Soluble proteins in baker's yeast lacking Hsf1, Msn2 and Msn4 after 60 min at 42 °C versus 25 °C

Without Hsf1, the heat shock transcription factor, and the general stress factors Msn2 and Msn4, yeast has lost the main regulators of its usual transcriptional response to heat. Hsf1 is essential, so it was depleted rather than deleted, in cells carrying msn2 and msn4 deletions. These cells were held at 25 °C or at 42 °C for 60 min. The soluble supernatant left after ultracentrifugation of the lysate was analysed.

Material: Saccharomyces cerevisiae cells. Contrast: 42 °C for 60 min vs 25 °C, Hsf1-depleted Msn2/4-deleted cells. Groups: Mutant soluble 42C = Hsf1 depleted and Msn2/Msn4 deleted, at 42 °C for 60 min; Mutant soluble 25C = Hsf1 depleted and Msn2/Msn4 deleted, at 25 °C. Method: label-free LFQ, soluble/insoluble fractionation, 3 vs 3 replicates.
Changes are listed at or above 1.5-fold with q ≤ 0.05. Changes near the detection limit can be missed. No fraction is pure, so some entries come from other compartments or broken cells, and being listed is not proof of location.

Of 2414 proteins tested, 71 were higher and 226 lower in “Mutant soluble 42C” than in “Mutant soluble 25C”.

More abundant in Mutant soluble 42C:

| Gene | Protein name | Fold |
| --- | --- | --- |
| RTS3 | Protein phosphatase type 2A regulatory subunit RTS3 | 26x |
| DIA1 | Protein DIA1 | 15x |
| STE3 | Pheromone a factor receptor | 7.5x |
| HSP150 | Cell wall mannoprotein HSP150 | 6.1x |
| OSH3 | Oxysterol-binding protein homolog 3 | 4.7x |
| DDR48 | Stress protein DDR48 | 4.1x |
| RCN1 | Calcipressin-like protein | 4x |
| CIT2 | Citrate synthase, peroxisomal | 3.9x |
| AAT1 | Aspartate aminotransferase, mitochondrial | 3.9x |
| YBR085C-A | Uncharacterized protein YBR085C-A | 3.8x |
| TAF1 | Transcription initiation factor TFIID subunit 1 | 3.8x |
| NPC2 | Phosphatidylglycerol/phosphatidylinositol transfer protein | 3.3x |
| MDH2 | Malate dehydrogenase, cytoplasmic | 3.3x |
| ALB1 | Ribosome biogenesis protein ALB1 | 3x |
| ADD37 | Alpha1-proteinase inhibitor-degradation deficient protein 37 | 2.8x |
| RCN2 | Regulator of calcineurin 2 | 2.8x |
| GRX8 | Glutaredoxin-8 | 2.8x |
| YHR138C | Uncharacterized protein YHR138C | 2.7x |
| TOH1 | Probable circularly permuted 1,3-beta-glucanase YJL171C | 2.6x |
| YKE2 | Prefoldin subunit 6 | 2.6x |
| GFD1 | mRNA transport factor GFD1 | 2.4x |
| PBI2 | Protease B inhibitor 2 | 2.3x |
| DOG2/DOG1 | 2-deoxyglucose-6-phosphate phosphatase 2 | 2.2x |
| YMR295C | Uncharacterized protein YMR295C | 2.2x |
| EGD1 | Nascent polypeptide-associated complex subunit beta-1 | 2.2x |
| RPL39 | Large ribosomal subunit protein eL39 | 2.1x |
| ACB1 | Acyl-CoA-binding protein | 2.1x |
| SSO2 | Protein SSO2 | 2.1x |
| TPM2 | Tropomyosin-2 | 2.1x |
| HTA2/HTA1 | Histone H2A.2 | 2x |
| ECM14 | Inactive metallocarboxypeptidase ECM14 | 1.9x |
| PDE2 | 3',5'-cyclic-nucleotide phosphodiesterase 2 | 1.9x |
| SEM1 | 26S proteasome complex subunit SEM1 | 1.9x |
| YSA1 | ADP-ribose pyrophosphatase | 1.9x |
| YRB2 | Ran-specific GTPase-activating protein 2 | 1.9x |
| EFB1 | Elongation factor 1-beta | 1.9x |
| MET14 | Adenylyl-sulfate kinase | 1.8x |
| YMR074C | Uncharacterized protein YMR074C | 1.8x |
| GLC8 | Protein GLC8 | 1.8x |
| ZEO1 | Protein ZEO1 | 1.8x |
| DEF1 | RNA polymerase II degradation factor 1 | 1.8x |
| TSA1 | Peroxiredoxin TSA1 | 1.8x |
| FBA1 | Fructose-bisphosphate aldolase | 1.7x |
| PIN3 | [PSI+] inducibility protein 3 | 1.7x |
| YDL124W | NADPH-dependent alpha-keto amide reductase | 1.7x |
| GIM3 | Prefoldin subunit 4 | 1.7x |
| RBK1 | Ribokinase | 1.7x |
| TPM1 | Tropomyosin-1 | 1.7x |
| RPL2B/RPL2A | Large ribosomal subunit protein uL2B | 1.7x |
| CBF1 | Centromere-binding protein 1 | 1.7x |
| TDH2 | Glyceraldehyde-3-phosphate dehydrogenase 2 | 1.6x |
| KAR2 | Endoplasmic reticulum chaperone BiP | 1.6x |
| GLO2 | Hydroxyacylglutathione hydrolase, cytoplasmic isozyme | 1.6x |
| AIM29 | Altered inheritance rate of mitochondria protein 29 | 1.6x |
| ATP14 | ATP synthase subunit H, mitochondrial | 1.6x |
| YGR130C | Uncharacterized protein YGR130C | 1.6x |
| ARA1 | D-arabinose dehydrogenase [NAD(P)+] heavy chain | 1.6x |
| TIM13 | Mitochondrial import inner membrane translocase subunit TIM13 | 1.5x |
| MLC1 | Myosin light chain 1 | 1.5x |
| SBA1 | Co-chaperone protein SBA1 | 1.5x |
| COF1 | Cofilin | 1.5x |
| BGL2 | Glucan 1,3-beta-glucosidase | 1.5x |
| GPD1 | Glycerol-3-phosphate dehydrogenase [NAD(+)] 1 | 1.5x |

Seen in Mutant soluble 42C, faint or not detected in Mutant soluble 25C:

| Gene | Description | Replicates detected |
| --- | --- | --- |
| TYE7 | Transcription factor TYE7 | 3/3 |
| SSA4 | Heat shock protein SSA4 | 3/3 |
| PLB3 | Lysophospholipase 3 | 3/3 |
| YER130C | Zinc finger protein YER130C | 3/3 |
| SPO24 | Sporulation protein 24 | 3/3 |
| SSO1 | Protein SSO1 | 3/3 |
| YRO2 | Protein YRO2 | 3/3 |
| YBR071W | Uncharacterized protein YBR071W | 3/3 |

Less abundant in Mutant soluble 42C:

| Gene | Protein | Fold |
| --- | --- | --- |
| DBP3 | ATP-dependent RNA helicase DBP3 | 72x |
| BMS1 | Ribosome biogenesis protein BMS1 | 44x |
| MAP1 | Methionine aminopeptidase 1 | 40x |
| NOG2 | Nucleolar GTP-binding protein 2 | 36x |
| NEW1 | [NU+] prion formation protein 1 | 33x |
| DBP2 | ATP-dependent RNA helicase DBP2 | 31x |
| OLA1 | Obg-like ATPase 1 | 25x |
| NUG1 | Nuclear GTP-binding protein NUG1 | 24x |
| LSG1 | Large subunit GTPase 1 | 21x |
| ETT1 | Enhancer of translation termination 1 | 20x |
| GBP2 | Serine/arginine (SR)-type shuttling mRNA binding protein GBP2 | 20x |
| FAA4 | Long-chain-fatty-acid--CoA ligase 4 | 18x |
| RRP12 | Ribosomal RNA-processing protein 12 | 16x |
| URB1 | Nucleolar pre-ribosomal-associated protein 1 | 15x |
| YNL108C | Uncharacterized protein YNL108C | 14x |
| NOP4 | Nucleolar protein 4 | 13x |
| TAE1 | Alpha N-terminal protein methyltransferase 1 | 9.9x |
| WHI3 | Protein WHI3 | 9.9x |
| KTR1 | Alpha-1,2 mannosyltransferase KTR1 | 9.8x |
| MAE1 | NAD-dependent malic enzyme, mitochondrial | 9.5x |
| PNO1 | Pre-rRNA-processing protein PNO1 | 9.3x |
| MEU1 | S-methyl-5'-thioadenosine phosphorylase | 8.8x |
| OTU1 | Ubiquitin thioesterase OTU1 | 8.6x |
| DED1 | ATP-dependent RNA helicase DED1 | 8.3x |
| RAD51 | DNA repair protein RAD51 | 7.8x |
| CDC34 | Ubiquitin-conjugating enzyme E2-34 kDa | 7.4x |
| ARO1 | Pentafunctional AROM polypeptide | 7.4x |
| CYM1 | Presequence protease, mitochondrial | 7.3x |
| KRE33 | RNA cytidine acetyltransferase | 6.6x |
| KEL3 | Kelch repeat-containing protein 3 | 6.3x |
| SCH9 | Serine/threonine-protein kinase SCH9 | 6.1x |
| DCP1 | mRNA-decapping enzyme subunit 1 | 6.1x |
| DRS1 | ATP-dependent RNA helicase DRS1 | 6x |
| RLP7 | Ribosome biogenesis protein RLP7 | 5.9x |
| XPT1 | Xanthine phosphoribosyltransferase 1 | 5.8x |
| SDA1 | Protein SDA1 | 5.7x |
| NRP1 | Putative RNA-binding protein involved in heterochromatin assembly | 5.4x |
| EFM4 | Protein-lysine N-methyltransferase EFM4 | 5.3x |
| NBP35 | Cytosolic Fe-S cluster assembly factor NBP35 | 5.3x |
| MSH2 | DNA mismatch repair protein MSH2 | 5.2x |
| SUP45 | Eukaryotic peptide chain release factor subunit 1 | 4.8x |
| EDC3 | Enhancer of mRNA-decapping protein 3 | 4.8x |
| UTR4 | Enolase-phosphatase E1 | 4.7x |
| YGR250C | Uncharacterized RNA-binding protein YGR250C | 4.6x |
| LST8 | Target of rapamycin complex subunit LST8 | 4.6x |
| MCM4 | DNA replication licensing factor MCM4 | 4.6x |
| CDC123 | Translation initiation factor eIF2 assembly protein | 4.5x |
| RRP6 | Exosome complex exonuclease RRP6 | 4.5x |
| IMP4 | U3 small nucleolar ribonucleoprotein protein IMP4 | 4.5x |
| YPD1 | Phosphorelay intermediate protein YPD1 | 4.4x |
| LTO1 | Protein LTO1 | 4.4x |
| TSR2 | Pre-rRNA-processing protein TSR2 | 4.3x |
| UTP8 | U3 small nucleolar RNA-associated protein 8 | 4.3x |
| HGH1 | Protein HGH1 | 4x |
| SPT15 | TATA-box-binding protein | 3.9x |
| MCM7 | DNA replication licensing factor MCM7 | 3.9x |
| IAH1 | Isoamyl acetate-hydrolyzing esterase | 3.8x |
| SYO1 | Synchronized import protein 1 | 3.8x |
| SCW10 | Probable family 17 glucosidase SCW10 | 3.7x |
| MCM2 | DNA replication licensing factor MCM2 | 3.6x |
| SRP101 | Signal recognition particle receptor subunit alpha homolog | 3.6x |
| CDC28 | Cyclin-dependent kinase 1 | 3.5x |
| HCA4 | ATP-dependent RNA helicase HCA4 | 3.4x |
| RRP5 | rRNA biogenesis protein RRP5 | 3.3x |
| RLP24 | Ribosome biogenesis protein RLP24 | 3.3x |
| APA1 | Protein APA1 | 3.2x |
| NUM1 | Nuclear migration protein NUM1 | 3.2x |
| MRT4 | Ribosome assembly factor MRT4 | 3.2x |
| EFM5 | Protein-lysine N-methyltransferase EFM5 | 3.1x |
| PPT1 | Serine/threonine-protein phosphatase T | 3.1x |
| MCM6 | DNA replication licensing factor MCM6 | 3.1x |
| RRP8 | 25S rRNA (adenine(645)-N(1))-methyltransferase | 3.1x |
| PEX14 | Peroxisomal membrane protein PEX14 | 3x |
| BFR2 | Protein BFR2 | 3x |
| DUS3 | tRNA-dihydrouridine(47) synthase [NAD(P)(+)] | 3x |
| DAP1 | Damage response protein 1 | 3x |
| MAD1 | Spindle assembly checkpoint component MAD1 | 3x |
| UTP22 | U3 small nucleolar RNA-associated protein 22 | 3x |
| TIP41 | Type 2A phosphatase activator TIP41 | 2.9x |
| KRR1 | KRR1 small subunit processome component | 2.9x |
| MRD1 | Multiple RNA-binding domain-containing protein 1 | 2.9x |
| RSC3 | Chromatin structure-remodeling complex protein RSC3 | 2.9x |
| PSP2 | Protein PSP2 | 2.8x |
| ARI1 | NADPH-dependent aldehyde reductase ARI1 | 2.8x |
| RVS161 | Reduced viability upon starvation protein 161 | 2.8x |
| WHI2 | Growth regulation protein | 2.7x |
| GPM3 | Phosphoglycerate mutase 3 | 2.7x |
| YOR131C | Uncharacterized hydrolase YOR131C | 2.7x |
| SRO9 | RNA-binding protein SRO9 | 2.7x |
| ADI1 | Acireductone dioxygenase | 2.7x |
| POP6 | Ribonucleases P/MRP protein subunit POP6 | 2.6x |
| DAS2 | Putative uridine kinase DAS2 | 2.6x |
| NOP7 | Pescadillo homolog | 2.6x |
| NAM7 | ATP-dependent helicase NAM7 | 2.6x |
| GSH1 | Glutamate--cysteine ligase | 2.6x |
| HSP26 | Heat shock protein 26 | 2.6x |
| NUP133 | Nucleoporin NUP133 | 2.5x |
| MCM3 | DNA replication licensing factor MCM3 | 2.5x |
| SMY2 | Protein SMY2 | 2.5x |
| LRP1 | Exosome complex protein LRP1 | 2.4x |
| PSY4 | Serine/threonine-protein phosphatase 4 regulatory subunit 2 | 2.4x |
| PUS4 | tRNA pseudouridine synthase 4 | 2.4x |
| HCH1 | Hsp90 co-chaperone HCH1 | 2.4x |
| MLP1 | Protein MLP1 | 2.4x |
| MAS1 | Mitochondrial-processing peptidase subunit beta | 2.4x |
| RSC9 | Chromatin structure-remodeling complex subunit RSC9 | 2.4x |
| RRT2 | Diphthine methyltransferase | 2.4x |
| BUB3 | Spindle assembly checkpoint protein BUB3 | 2.3x |
| NPR1 | Nitrogen permease reactivator protein | 2.3x |
| NOG1 | Nucleolar GTP-binding protein 1 | 2.3x |
| TEF4 | Elongation factor 1-gamma 2 | 2.3x |
| NRD1 | Protein NRD1 | 2.3x |
| UTH1 | Probable secreted beta-glucosidase UTH1 | 2.3x |
| SMT3 | Ubiquitin-like protein SMT3 | 2.3x |
| RBG2 | Ribosome-interacting GTPase 2 | 2.3x |
| RSC6 | Chromatin structure-remodeling complex protein RSC6 | 2.2x |
| SUN4 | Probable secreted beta-glucosidase SUN4 | 2.2x |
| ROK1 | ATP-dependent RNA helicase ROK1 | 2.2x |
| GRX5 | Monothiol glutaredoxin-5, mitochondrial | 2.2x |
| TRM2 | tRNA (uracil(54)-C(5))-methyltransferase | 2.1x |
| XRN1 | 5'-3' exoribonuclease 1 | 2.1x |
| GGA2 | ADP-ribosylation factor-binding protein GGA2 | 2.1x |
| YFH1 | Frataxin homolog, mitochondrial | 2.1x |
| MRPL17 | Large ribosomal subunit protein mL46 | 2.1x |
| SFH5 | Phosphatidylinositol transfer protein SFH5 | 2.1x |
| RIB1 | GTP cyclohydrolase-2 | 2.1x |
| ZUO1 | Zuotin | 2.1x |
| RVS167 | Reduced viability upon starvation protein 167 | 2.1x |
| NOP8 | 60S ribosome subunit biogenesis protein NOP8 | 2.1x |
| TMA16 | Translation machinery-associated protein 16 | 2.1x |
| BUD20 | Bud site selection protein 20 | 2.1x |
| KTI12 | Protein KTI12 | 2.1x |
| YEF3 | Elongation factor 3A | 2x |
| NIP7 | 60S ribosome subunit biogenesis protein NIP7 | 2x |
| RRB1 | Ribosome assembly protein RRB1 | 2x |
| KAE1 | tRNA N6-adenosine threonylcarbamoyltransferase | 2x |
| LIA1 | Deoxyhypusine hydroxylase | 2x |
| KRE6 | Beta-glucan synthesis-associated protein KRE6 | 2x |
| HAS1 | ATP-dependent RNA helicase HAS1 | 2x |
| SSZ1 | Ribosome-associated complex subunit SSZ1 | 2x |
| MAK16 | Protein MAK16 | 2x |
| RSP5 | E3 ubiquitin-protein ligase RSP5 | 2x |
| PRT1 | Eukaryotic translation initiation factor 3 subunit B | 1.9x |
| EXG1 | Glucan 1,3-beta-glucosidase I/II | 1.9x |
| YGL039W | Putative uncharacterized oxidoreductase YGL039W | 1.9x |
| CSR1 | Phosphatidylinositol transfer protein CSR1 | 1.9x |
| YTM1 | Ribosome biogenesis protein YTM1 | 1.8x |
| RSC58 | Chromatin structure-remodeling complex protein RSC58 | 1.8x |
| NOP2 | 25S rRNA (cytosine(2870)-C(5))-methyltransferase | 1.8x |
| YPR172W | Pyridoxamine 5'-phosphate oxidase homolog | 1.8x |
| UTP15 | U3 small nucleolar RNA-associated protein 15 | 1.8x |
| MYO1 | Myosin-1 | 1.8x |
| UBR1 | E3 ubiquitin-protein ligase UBR1 | 1.8x |
| YDR061W | Uncharacterized ABC transporter ATP-binding protein YDR061W | 1.8x |
| TOS1 | Probable circularly permuted 1,3-beta-glucanase TOS1 | 1.8x |
| YCR051W | Ankyrin repeat-containing protein YCR051W | 1.8x |
| ALT1 | Alanine aminotransferase, mitochondrial | 1.8x |
| GLO1 | Glyoxalase I | 1.8x |
| NAS6 | Probable 26S proteasome regulatory subunit p28 | 1.7x |
| REX2 | Oligoribonuclease, mitochondrial | 1.7x |
| SPT16 | FACT complex subunit SPT16 | 1.7x |
| TMA19 | Translationally-controlled tumor protein homolog | 1.7x |
| NAN1 | NET1-associated nuclear protein 1 | 1.7x |
| PIL1 | Sphingolipid long chain base-responsive protein PIL1 | 1.7x |
| TY1B-PR1 | Transposon Ty1-PR1 Gag-Pol polyprotein | 1.6x |
| PUB1 | Nuclear and cytoplasmic polyadenylated RNA-binding protein PUB1 | 1.6x |
| GCN20 | Protein GCN20 | 1.6x |
| MRPS17 | Small ribosomal subunit protein uS17m | 1.6x |
| TY1B-MR1 | Transposon Ty1-MR1 Gag-Pol polyprotein | 1.6x |
| TPA1 | Prolyl 3,4-dihydroxylase TPA1 | 1.6x |
| SRP54 | Signal recognition particle subunit SRP54 | 1.6x |
| ERB1 | Ribosome biogenesis protein ERB1 | 1.6x |
| RPT4 | 26S proteasome subunit RPT4 | 1.5x |
| HMT1 | Protein arginine N-methyltransferase 1 | 1.5x |

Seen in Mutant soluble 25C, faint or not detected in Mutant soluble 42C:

| Gene | Description | Replicates detected |
| --- | --- | --- |
| YKL033W-A | Probable pseudouridine-5'-phosphatase YKL033W-A | 3/3 |
| TSR4 | 20S rRNA accumulation protein 4 | 3/3 |
| EMW1 | Essential for maintenance of the cell wall protein 1 | 3/3 |
| ENP2 | Ribosome biogenesis protein ENP2 | 3/3 |
| RRP3 | ATP-dependent rRNA helicase RRP3 | 3/3 |
| PMU1 | Probable phosphoglycerate mutase PMU1 | 3/3 |
| RIO2 | Serine/threonine-protein kinase RIO2 | 3/3 |
| HEM4 | Uroporphyrinogen-III synthase | 3/3 |
| FSH3 | Family of serine hydrolases 3 | 3/3 |
| DIM1 | Dimethyladenosine transferase | 3/3 |
| YVH1 | Tyrosine-protein phosphatase YVH1 | 3/3 |
| DPH6 | Diphthine--ammonia ligase | 3/3 |
| MRN1 | RNA-binding protein MRN1 | 3/3 |
| NGL2 | RNA exonuclease NGL2 | 3/3 |
| TRL1 | tRNA ligase | 3/3 |
| RKM4 | Ribosomal lysine N-methyltransferase 4 | 3/3 |
| YPL245W | Uncharacterized protein YPL245W | 3/3 |
| LOS1 | Exportin-T | 3/3 |
| BUD23 | 18S rRNA (guanine(1575)-N(7))-methyltransferase | 3/3 |
| IWR1 | RNA polymerase II nuclear localization protein IWR1 | 3/3 |
| CHA1 | Catabolic L-serine/threonine dehydratase | 3/3 |
| FET4 | Low-affinity Fe(2+) transport protein | 3/3 |
| LCP5 | U3 small nucleolar ribonucleoprotein protein LCP5 | 3/3 |
| GGA1 | ADP-ribosylation factor-binding protein GGA1 | 3/3 |
| TAH11 | Cell division cycle protein CDT1 | 3/3 |
| RHB1 | GTP-binding protein RHB1 | 3/3 |
| RKM1 | Ribosomal lysine N-methyltransferase 1 | 3/3 |
| NST1 | Stress response protein NST1 | 3/3 |
| SPB4 | ATP-dependent rRNA helicase SPB4 | 3/3 |
| REX4 | RNA exonuclease 4 | 3/3 |
| PSP1 | Protein PSP1 | 3/3 |
| COG4 | Conserved oligomeric Golgi complex subunit 4 | 3/3 |
| GCG1 | Glutathione-specific gamma-glutamylcyclotransferase | 3/3 |
| SWI6 | Regulatory protein SWI6 | 3/3 |
| PSY2 | Serine/threonine-protein phosphatase 4 regulatory subunit 3 | 3/3 |
| RIB2 | Bifunctional protein RIB2 | 3/3 |
| SEC8 | Exocyst complex component SEC8 | 3/3 |
| DUN1 | DNA damage response protein kinase DUN1 | 3/3 |
| STE12 | Protein STE12 | 3/3 |
| POL1 | DNA polymerase alpha catalytic subunit A | 3/3 |
| DMA1 | E3 ubiquitin-protein ligase DMA1 | 3/3 |
| FUS3 | Mitogen-activated protein kinase FUS3 | 3/3 |
| PCT1 | Choline-phosphate cytidylyltransferase | 3/3 |
| BIM1 | Protein BIM1 | 3/3 |
| BAP2 | Leu/Val/Ile amino-acid permease | 3/3 |
| HST2 | NAD-dependent protein deacetylase HST2 | 3/3 |
| PPM2 | tRNA wybutosine-synthesizing protein 4 | 3/3 |
| ALT2 | Inactive alanine aminotransferase | 3/3 |
| GUT2 | Glycerol-3-phosphate dehydrogenase, mitochondrial | 3/3 |
| SIP5 | Protein SIP5 | 3/3 |
| SEC3 | Exocyst complex component SEC3 | 3/3 |
| YCH1 | CDC25-like phosphatase YCH1 | 3/3 |

Many ribosome biogenesis and nucleolar factors fall sharply in the soluble fraction, including DBP3, BMS1, NOG2, NUG1, LSG1, RRP12, URB1 and NOP4. Such factors are known to become insoluble on heating, so these losses may reflect aggregation rather than degradation. SSA4 is detected only at 42 °C, despite the loss of the main heat-responsive regulators.